## carA (Carbamoyl-phosphate synthase small chain), Rhizobium favelukesii [W6RW78]

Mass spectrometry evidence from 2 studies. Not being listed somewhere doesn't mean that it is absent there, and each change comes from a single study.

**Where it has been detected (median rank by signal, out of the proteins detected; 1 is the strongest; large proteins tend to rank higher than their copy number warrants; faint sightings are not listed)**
- cultured cells  rank 770 of 3300 (1 study)

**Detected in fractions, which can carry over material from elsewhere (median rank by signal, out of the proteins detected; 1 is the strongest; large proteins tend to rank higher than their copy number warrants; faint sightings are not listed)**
- cultured cells, cytosol  rank 250 of 1800 (1 study)
- cultured cells, membranes  rank 340 of 2800 (1 study)